# Arabidopsis thaliana Transcription factor GTE3, chloroplastic (GTE3)

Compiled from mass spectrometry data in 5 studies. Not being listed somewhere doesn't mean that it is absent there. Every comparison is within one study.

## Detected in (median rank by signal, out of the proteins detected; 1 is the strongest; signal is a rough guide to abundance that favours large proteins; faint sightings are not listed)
  whole plant: #3500 of 10000 (1 study)
  seed: #4200 of 7800 (1 study)
  seedling: #3800 of 5800 (1 study)

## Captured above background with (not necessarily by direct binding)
  PININ-TurboID vs TurboID-YFP control — streptavidin pull-downs from 10-day-old Arabidopsis thaliana seedlings — quantified only in PININ-TurboID (n=3)
  histone H2B-TurboID pull-down vs nuclear TurboID-YFP control — biotin-labelled streptavidin pull-downs from transgenic Arabidopsis thaliana seedlings expressing nuclear TurboID-YFP — 2.8x (n=3)